**Akkermansia muciniphila glycine--tRNA ligase (Amuc_1774) [B2UMN6]**

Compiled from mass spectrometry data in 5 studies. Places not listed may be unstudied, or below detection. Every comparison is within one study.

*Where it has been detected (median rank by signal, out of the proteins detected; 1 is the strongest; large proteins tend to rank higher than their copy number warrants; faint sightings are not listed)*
- cultured cells: rank 150 of 710 (3 studies, 130 to 160)

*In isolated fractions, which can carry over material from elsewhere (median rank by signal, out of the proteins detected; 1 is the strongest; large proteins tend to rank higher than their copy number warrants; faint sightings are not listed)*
- cultured cells, EV-free supernatant: rank 210 of 1000 (1 study)
- cultured cells, extracellular vesicles: rank 360 of 1200 (1 study)

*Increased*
- added Akkermansia muciniphila vs Bacteroides caecimuris alone, in control mice — feces of gnotobiotic mice colonized with Bacteroides caecimuris — quantified only in wild type, +Akkermansia (n=6)

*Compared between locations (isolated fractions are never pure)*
- extracellular vesicles vs EV-free supernatant — secreted fractions of Akkermansia muciniphila culture medium — 3.3× lower (n=3)